== rps-20, Small ribosomal subunit protein uS10, Caenorhabditis elegans ==

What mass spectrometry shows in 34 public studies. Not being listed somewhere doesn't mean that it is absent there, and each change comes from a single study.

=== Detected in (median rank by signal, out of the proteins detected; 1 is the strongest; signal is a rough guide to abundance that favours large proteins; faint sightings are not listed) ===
- adult worm: #14 of 2100 (1 study)
- embryo: #49 of 1900 (1 study)
- whole organism: #83 of 4100 (6 studies, 47 to 260)
- whole body: #90 of 3300 (8 studies, middle half 47 to 260)
- larva: #110 of 3300 (1 study)
- L4 larva: #93 of 1700 (1 study)
- whole worm: #92 of 1400 (1 study)
- whole animal: #200 of 4700 (4 studies, 39 to 400)
- gonad: #150 of 2500 (1 study)
- germline: #85 of 720 (1 study)
- young adult: #180 of 3000 (4 studies, 150 to 410)
- dauer larva: #190 of 3100 (1 study)
- intestine: #210 of 2100 (1 study)

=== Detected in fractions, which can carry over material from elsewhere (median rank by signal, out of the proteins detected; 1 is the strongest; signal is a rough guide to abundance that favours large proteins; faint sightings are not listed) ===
- whole animal, polysomes: #29 of 2900 (1 study)
- whole-animal lysate, insoluble fraction: #88 of 2700 (1 study)
- whole animal, insoluble fraction: #120 of 3900 (1 study)
- whole-animal lysate, soluble fraction: #170 of 4000 (1 study)
- larva, soluble fraction: #91 of 790 (1 study)

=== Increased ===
- L3 larvae (exiting dauer) vs dauer larvae, in whole daf-2(e1370) mutant Caenorhabditis elegans larvae: 2.1× (n=3)

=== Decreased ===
- adult day 10 vs adult day 1, in single whole adult Caenorhabditis elegans worms: 4.4× (n=10)
- adult day 5 vs adult day 1, in single whole adult Caenorhabditis elegans worms: 3.1× (n=11)
- UV-B (60 mJ/cm2, 6 h) vs mock treatment, in whole L1 larvae of Caenorhabditis elegans (wild type N2): 2× (n=5)
- UV-B (60 mJ/cm2, 6 h) vs mock treatment, in whole L1 larvae of Caenorhabditis elegans lin-52(n771) mutants: 1.7× (n=5)
- day 15 vs day 1 of adulthood, wild type, in whole adult C. elegans worms: 3.4× (n=4)
- tif-1A RNAi vs control RNAi at adult day 12, in whole adult Caenorhabditis elegans worms fed E. coli HT115: 2.5× (n=5)
- adult day 12 vs adult day 2, both control RNAi, in whole adult Caenorhabditis elegans worms fed E. coli HT115: 1.7× (n=5)
- D76N β2-microglobulin expression vs control strain, in whole day-5 adult Caenorhabditis elegans (smg-1 background strain PD8120) grown at 25°C: 1.6× (n=3)

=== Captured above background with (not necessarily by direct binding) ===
- TurboID::NPP-14 pull-down vs TurboID::PIE-1 3'UTR control, in TurboID proximity-labelling pull-downs from adult Caenorhabditis elegans: 2.2× (n=3)
- UV-crosslinked vs non-crosslinked oligo(dT) capture, wild type, in oligo(dT) pull-downs from young adult wild-type Caenorhabditis elegans worms: 6.4× (n=2)

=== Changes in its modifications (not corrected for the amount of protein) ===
- K50 ubiquitination (diGly remnant on lysine) (Q8WQA8): rpn-6 RNAi vs empty-vector RNAi, in whole day-5 adult Caenorhabditis elegans worms: 5.7× lower (n=3)